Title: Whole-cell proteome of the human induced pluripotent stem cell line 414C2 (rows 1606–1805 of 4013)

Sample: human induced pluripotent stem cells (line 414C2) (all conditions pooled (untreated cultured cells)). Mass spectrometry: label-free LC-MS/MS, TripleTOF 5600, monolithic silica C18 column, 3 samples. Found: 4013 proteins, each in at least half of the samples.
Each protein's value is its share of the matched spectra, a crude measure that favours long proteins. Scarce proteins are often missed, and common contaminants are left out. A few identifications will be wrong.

Peripheral plasma membrane protein CASK (CASK) [O14936]: 0.014%; Deaminated glutathione amidase (NIT1) [Q86X76]: 0.014%; Cullin-2 (CUL2) [Q13617]: 0.014%; Probable ATP-dependent RNA helicase DDX20 (DDX20) [Q9UHI6]: 0.014%; Density-regulated protein (DENR) [O43583]: 0.014%; Protein phosphatase 1B (PPM1B) [O75688]: 0.014%; KH domain-containing RNA-binding protein QKI (QKI) [Q96PU8]: 0.014%; mRNA cap guanine-N(7) methyltransferase (RNMT) [O43148]: 0.014%; Dimethyladenosine transferase (DIMT1) [Q9UNQ2]: 0.014%; Ubiquitin-conjugating enzyme E2 C (UBE2C) [O00762]: 0.014%; Multifunctional methyltransferase subunit TRM112-like protein (TRMT112) [Q9UI30]: 0.014%.
COP9 signalosome complex subunit 8 (COPS8) [Q99627]: 0.014%; Dynein axonemal assembly factor 5 (DNAAF5) [Q86Y56]: 0.014%; Pre-mRNA-splicing factor SYF1 (XAB2) [Q9HCS7]: 0.014%; Membrane-associated progesterone receptor component 2 (PGRMC2) [O15173]: 0.014%; 2-iminobutanoate/2-iminopropanoate deaminase (RIDA) [P52758]: 0.014%; Visinin-like protein 1 (VSNL1) [P62760]: 0.014%; CYFIP-related Rac1 interactor B (CYRIB) [Q9NUQ9]: 0.014%; Enolase-phosphatase E1 (ENOPH1) [Q9UHY7]: 0.014%; Protein Red (IK) [Q13123]: 0.014%; Hydroxyacyl-coenzyme A dehydrogenase, mitochondrial (HADH) [Q16836]: 0.014%; Golgi reassembly-stacking protein 2 (GORASP2) [Q9H8Y8]: 0.014%.
Vacuolar protein sorting-associated protein 29 (VPS29) [Q9UBQ0]: 0.014%; Splicing factor 3A subunit 2 (SF3A2) [Q15428]: 0.014%; REST corepressor 2 (RCOR2) [Q8IZ40]: 0.014%; Vacuolar protein sorting-associated protein VTA1 homolog (VTA1) [Q9NP79]: 0.014%; Small ribosomal subunit protein mS22 (MRPS22) [P82650]: 0.014%; Nuclear protein localization protein 4 homolog (NPLOC4) [Q8TAT6]: 0.014%; Serine/threonine-protein phosphatase PP1-beta catalytic subunit (PPP1CB) [P62140]: 0.014%; Ankyrin repeat domain-containing protein 17 (ANKRD17) [O75179]: 0.014%; Adapter molecule crk (CRK) [P46108]: 0.014%; Transmembrane emp24 domain-containing protein 2 (TMED2) [Q15363]: 0.014%; Mitochondrial adenyl nucleotide antiporter SLC25A24 (SLC25A24) [Q6NUK1]: 0.014%.
tRNA (guanine(26)-N(2))-dimethyltransferase (TRMT1) [Q9NXH9]: 0.014%; Gamma-adducin (ADD3) [Q9UEY8]: 0.014%; Actin-related protein 2/3 complex subunit 1B (ARPC1B) [O15143]: 0.014%; Protein LSM14 homolog A (LSM14A) [Q8ND56]: 0.014%; Transmembrane protein 43 (TMEM43) [Q9BTV4]: 0.014%; Nucleoporin Nup37 (NUP37) [Q8NFH4]: 0.014%; Transcription elongation factor SPT5 (SUPT5H) [O00267]: 0.014%; Cytochrome c1, heme protein, mitochondrial (CYC1) [P08574]: 0.014%; Serine/threonine-protein phosphatase 4 catalytic subunit (PPP4C) [P60510]: 0.014%; Probable cytosolic iron-sulfur protein assembly protein CIAO1 (CIAO1) [O76071]: 0.014%; Notchless protein homolog 1 (NLE1) [Q9NVX2]: 0.014%.
Huntingtin-interacting protein 1 (HIP1) [O00291]: 0.014%; Mitotic spindle assembly checkpoint protein MAD2A (MAD2L1) [Q13257]: 0.014%; Sterol carrier protein 2 (SCP2) [P22307]: 0.014%; Large ribosomal subunit protein eL29 (RPL29) [P47914]: 0.014%; TBC1 domain family member 15 (TBC1D15) [Q8TC07]: 0.014%; 2-hydroxyacyl-CoA lyase 2 (ILVBL) [A1L0T0]: 0.014%; Guanine nucleotide-binding protein-like 1 (GNL1) [P36915]: 0.014%; Protein BUD31 homolog (BUD31) [P41223]: 0.014%; Transcription factor BTF3 homolog 4 (BTF3L4) [Q96K17]: 0.014%; V-type proton ATPase subunit C 1 (ATP6V1C1) [P21283]: 0.014%; UV excision repair protein RAD23 homolog A (RAD23A) [P54725]: 0.014%.
Vacuolar protein sorting-associated protein 26A (VPS26A) [O75436]: 0.014%; Synaptosomal-associated protein 23 (SNAP23) [O00161]: 0.014%; Chromodomain-helicase-DNA-binding protein 1 (CHD1) [O14646]: 0.014%; Adapter SH3BGRL (SH3BGRL) [O75368]: 0.014%; Galectin-3-binding protein (LGALS3BP) [Q08380]: 0.014%; Heat shock 70 kDa protein 14 (HSPA14) [Q0VDF9]: 0.014%; Peptidyl-prolyl cis-trans isomerase-like 4 (PPIL4) [Q8WUA2]: 0.014%; Large ribosomal subunit protein eL34 (RPL34) [P49207]: 0.014%; Grancalcin (GCA) [P28676]: 0.014%; ADP-ribosylation factor-like protein 2 (ARL2) [P36404]: 0.014%; Junctional adhesion molecule A (F11R) [Q9Y624]: 0.014%.
Cytochrome c oxidase subunit NDUFA4 (NDUFA4) [O00483]: 0.014%; Serine/threonine-protein kinase PAK 4 (PAK4) [O96013]: 0.014%; Guanine nucleotide-binding protein G(q) subunit alpha (GNAQ) [P50148]: 0.014%; Protein MIX23 (MIX23) [Q4VC31]: 0.014%; Hsp70-binding protein 1 (HSPBP1) [Q9NZL4]: 0.013%; Enhancer of mRNA-decapping protein 3 (EDC3) [Q96F86]: 0.013%; CAAX prenyl protease 1 homolog (ZMPSTE24) [O75844]: 0.013%; Poly(A) polymerase alpha (PAPOLA) [P51003]: 0.013%; Protein kinase C iota type (PRKCI) [P41743]: 0.013%; Small ribosomal subunit protein mS31 (MRPS31) [Q92665]: 0.013%; Basal cell adhesion molecule (BCAM) [P50895]: 0.013%.
Ras-related protein Ral-A (RALA) [P11233]: 0.013%; YTH domain-containing family protein 3 (YTHDF3) [Q7Z739]: 0.013%; Large ribosomal subunit protein eL36 (RPL36) [Q9Y3U8]: 0.013%; WD repeat and FYVE domain-containing protein 1 (WDFY1) [Q8IWB7]: 0.013%; Delta(14)-sterol reductase LBR (LBR) [Q14739]: 0.013%; NAD-dependent protein deacetylase sirtuin-1 (SIRT1) [Q96EB6]: 0.013%; THO complex subunit 6 (THOC6) [Q86W42]: 0.013%; Surfeit locus protein 4 (SURF4) [O15260]: 0.013%; ADP-ribosylation factor 5 (ARF5) [P84085]: 0.013%; Leucine zipper protein 1 (LUZP1) [Q86V48]: 0.013%; FAS-associated factor 2 (FAF2) [Q96CS3]: 0.013%.
Signal peptidase complex subunit 2 (SPCS2) [Q15005]: 0.013%; Mitochondrial import inner membrane translocase subunit Tim13 (TIMM13) [Q9Y5L4]: 0.013%; Elongin-C (ELOC) [Q15369]: 0.013%; ADP-ribose glycohydrolase OARD1 (OARD1) [Q9Y530]: 0.013%; Peptidyl-prolyl cis-trans isomerase NIMA-interacting 1 (PIN1) [Q13526]: 0.013%; Exportin-4 (XPO4) [Q9C0E2]: 0.013%; Transcriptional coactivator YAP1 (YAP1) [P46937]: 0.013%; Plasma membrane calcium-transporting ATPase 1 (ATP2B1) [P20020]: 0.013%; Propionyl-CoA carboxylase alpha chain, mitochondrial (PCCA) [P05165]: 0.013%; Alpha-globin transcription factor CP2 (TFCP2) [Q12800]: 0.013%; Ubiquitin carboxyl-terminal hydrolase isozyme L5 (UCHL5) [Q9Y5K5]: 0.013%.
Thymocyte nuclear protein 1 (THYN1) [Q9P016]: 0.013%; RNA-binding protein with multiple splicing 2 (RBPMS2) [Q6ZRY4]: 0.013%; CD2-associated protein (CD2AP) [Q9Y5K6]: 0.013%; Syntaxin-7 (STX7) [O15400]: 0.013%; Sorting nexin-12 (SNX12) [Q9UMY4]: 0.013%; Zinc finger CCHC domain-containing protein 3 (ZCCHC3) [Q9NUD5]: 0.013%; Cystatin-B (CSTB) [P04080]: 0.013%; NADH dehydrogenase [ubiquinone] 1 beta subcomplex subunit 9 (NDUFB9) [Q9Y6M9]: 0.013%; Serine/threonine-protein phosphatase PGAM5, mitochondrial (PGAM5) [Q96HS1]: 0.013%; Oxysterol-binding protein 1 (OSBP) [P22059]: 0.013%; NADH dehydrogenase [ubiquinone] 1 alpha subcomplex subunit 5 (NDUFA5) [Q16718]: 0.013%.
Superkiller complex protein 3 (SKIC3) [Q6PGP7]: 0.013%; Nucleoredoxin (NXN) [Q6DKJ4]: 0.013%; Protein diaphanous homolog 2 (DIAPH2) [O60879]: 0.013%; MOB-like protein phocein (MOB4) [Q9Y3A3]: 0.013%; Aspartate--tRNA ligase, mitochondrial (DARS2) [Q6PI48]: 0.013%; Coiled-coil-helix-coiled-coil-helix domain-containing protein 2 (CHCHD2) [Q9Y6H1]: 0.013%; RNA-binding protein 15 (RBM15) [Q96T37]: 0.013%; DnaJ homolog subfamily A member 3, mitochondrial (DNAJA3) [Q96EY1]: 0.013%; BOS complex subunit NCLN (NCLN) [Q969V3]: 0.013%; Ribosomal protein S6 kinase alpha-3 (RPS6KA3) [P51812]: 0.013%; Kinetochore-associated protein 1 (KNTC1) [P50748]: 0.013%.
Small ribosomal subunit protein eS28 (RPS28) [P62857]: 0.013%; Tubulin alpha-1C chain (TUBA1C) [Q9BQE3]: 0.013%; Retinol dehydrogenase 11 (RDH11) [Q8TC12]: 0.013%; Mitochondrial Rho GTPase 2 (RHOT2) [Q8IXI1]: 0.013%; Luc7-like protein 3 (LUC7L3) [O95232]: 0.013%; Apoptosis-associated speck-like protein containing a CARD (PYCARD) [Q9ULZ3]: 0.013%; Striatin (STRN) [O43815]: 0.013%; Large ribosomal subunit protein bL19m (MRPL19) [P49406]: 0.013%; Protein PRRC1 (PRRC1) [Q96M27]: 0.013%; Mitochondrial import inner membrane translocase subunit TIM50 (TIMM50) [Q3ZCQ8]: 0.013%; Chitinase domain-containing protein 1 (CHID1) [Q9BWS9]: 0.013%.
Translin-associated protein X (TSNAX) [Q99598]: 0.013%; Nuclear pore complex protein Nup85 (NUP85) [Q9BW27]: 0.013%; THUMP domain-containing protein 1 (THUMPD1) [Q9NXG2]: 0.013%; Huntingtin (HTT) [P42858]: 0.013%; Heterochromatin protein 1-binding protein 3 (HP1BP3) [Q5SSJ5]: 0.013%; Pleiotropic regulator 1 (PLRG1) [O43660]: 0.013%; Serine/threonine-protein kinase PRP4 homolog (PRP4K) [Q13523]: 0.013%; Striatin-3 (STRN3) [Q13033]: 0.013%; Cytochrome b5 (CYB5A) [P00167]: 0.013%; Negative elongation factor C/D (NELFCD) [Q8IXH7]: 0.013%; Kinesin-like protein KIF2A (KIF2A) [O00139]: 0.013%.
SWI/SNF-related matrix-associated actin-dependent regulator of chromatin subfamily A containing DEAD/H box 1 (SMARCAD1) [Q9H4L7]: 0.013%; NADPH:adrenodoxin oxidoreductase, mitochondrial (FDXR) [P22570]: 0.013%; AP-1 complex subunit mu-2 (AP1M2) [Q9Y6Q5]: 0.013%; Pyridoxal kinase (PDXK) [O00764]: 0.013%; FAD synthase (FLAD1) [Q8NFF5]: 0.013%; Integrin alpha-6 (ITGA6) [P23229]: 0.013%; Jupiter microtubule associated homolog 1 (JPT1) [Q9UK76]: 0.013%; Replication factor C subunit 1 (RFC1) [P35251]: 0.013%; Cytochrome c oxidase subunit 7A2, mitochondrial (COX7A2) [P14406]: 0.013%; Mothers against decapentaplegic homolog 4 (SMAD4) [Q13485]: 0.013%; Exosome complex component MTR3 (EXOSC6) [Q5RKV6]: 0.013%.
Histone-lysine N-methyltransferase EHMT2 (EHMT2) [Q96KQ7]: 0.013%; Cytochrome b-c1 complex subunit 6, mitochondrial (UQCRH) [P07919]: 0.013%; E3 ubiquitin-protein ligase TRIM33 (TRIM33) [Q9UPN9]: 0.012%; Dynein light chain roadblock-type 1 (DYNLRB1) [Q9NP97]: 0.012%; Receptor tyrosine-protein kinase erbB-2 (ERBB2) [P04626]: 0.012%; Thimet oligopeptidase (THOP1) [P52888]: 0.012%; Drebrin-like protein (DBNL) [Q9UJU6]: 0.012%; Coiled-coil domain-containing protein 124 (CCDC124) [Q96CT7]: 0.012%; RNA polymerase II-associated protein 3 (RPAP3) [Q9H6T3]: 0.012%; General transcription factor 3C polypeptide 3 (GTF3C3) [Q9Y5Q9]: 0.012%; 60S ribosomal export protein NMD3 (NMD3) [Q96D46]: 0.012%.
CCR4-NOT transcription complex subunit 9 (CNOT9) [Q92600]: 0.012%; NADH dehydrogenase [ubiquinone] 1 alpha subcomplex subunit 8 (NDUFA8) [P51970]: 0.012%; Signal recognition particle receptor subunit alpha (SRPRA) [P08240]: 0.012%; TATA-binding protein-associated factor 2N (TAF15) [Q92804]: 0.012%; Tripeptidyl-peptidase 1 (TPP1) [O14773]: 0.012%; Protein LSM12 (LSM12) [Q3MHD2]: 0.012%; Chromosome alignment-maintaining phosphoprotein 1 (CHAMP1) [Q96JM3]: 0.012%; Sorting nexin-6 (SNX6) [Q9UNH7]: 0.012%; Filamin-C (FLNC) [Q14315]: 0.012%; RNA-binding protein 26 (RBM26) [Q5T8P6]: 0.012%; Myelin expression factor 2 (MYEF2) [Q9P2K5]: 0.012%.
OCIA domain-containing protein 1 (OCIAD1) [Q9NX40]: 0.012%; Four and a half LIM domains protein 1 (FHL1) [Q13642]: 0.012%; Polypyrimidine tract-binding protein 3 (PTBP3) [O95758]: 0.012%; COP9 signalosome complex subunit 5 (COPS5) [Q92905]: 0.012%; Isovaleryl-CoA dehydrogenase, mitochondrial (IVD) [P26440]: 0.012%; Nucleoporin Nup43 (NUP43) [Q8NFH3]: 0.012%; Zinc finger CCCH domain-containing protein 4 (ZC3H4) [Q9UPT8]: 0.012%; ATP-dependent RNA helicase DDX39A (DDX39A) [O00148]: 0.012%; Adenylate kinase 4, mitochondrial (AK4) [P27144]: 0.012%; Pseudouridylate synthase 1 homolog (PUS1) [Q9Y606]: 0.012%; Chromosome transmission fidelity protein 18 homolog (CHTF18) [Q8WVB6]: 0.012%.
Histone acetyltransferase p300 (EP300) [Q09472]: 0.012%; Transducin-like enhancer protein 1 (TLE1) [Q04724]: 0.012%; Aflatoxin B1 aldehyde reductase member 2 (AKR7A2) [O43488]: 0.012%; Aspartyl/asparaginyl beta-hydroxylase (ASPH) [Q12797]: 0.012%; U3 small nucleolar ribonucleoprotein protein MPP10 (MPHOSPH10) [O00566]: 0.012%; Elongation factor Ts, mitochondrial (TSFM) [P43897]: 0.012%; Protein LSM14 homolog B (LSM14B) [Q9BX40]: 0.012%; Clathrin light chain A (CLTA) [P09496]: 0.012%; Dolichyl-diphosphooligosaccharide--protein glycosyltransferase subunit DAD1 (DAD1) [P61803]: 0.012%; Peptidyl-tRNA hydrolase 2, mitochondrial (PTRH2) [Q9Y3E5]: 0.012%; Small ribosomal subunit protein mS39 (PTCD3) [Q96EY7]: 0.012%.
RNA-binding protein Musashi homolog 1 (MSI1) [O43347]: 0.012%; Proteasome activator complex subunit 4 (PSME4) [Q14997]: 0.012%.